Title: CHLRE_03g189800v5 – peptidylprolyl isomerase in Chlamydomonas reinhardtii

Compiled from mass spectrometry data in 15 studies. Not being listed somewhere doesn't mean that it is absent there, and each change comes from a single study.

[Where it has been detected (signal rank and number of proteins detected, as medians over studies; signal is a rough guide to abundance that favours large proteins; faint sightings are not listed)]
- cultured cells | #170 of 2600 (12 studies, middle half 120 to 230)

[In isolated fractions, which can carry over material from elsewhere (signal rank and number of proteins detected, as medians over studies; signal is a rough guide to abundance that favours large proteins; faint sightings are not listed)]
- cultured cells, thylakoids | #110 of 2200 (1 study)
- cultured cells, membranes | #120 of 1800 (1 study)
- cultured cells, thylakoid membranes | #120 of 1300 (1 study)
- thylakoids, BN-PAGE gel region | #170 of 820 (1 study)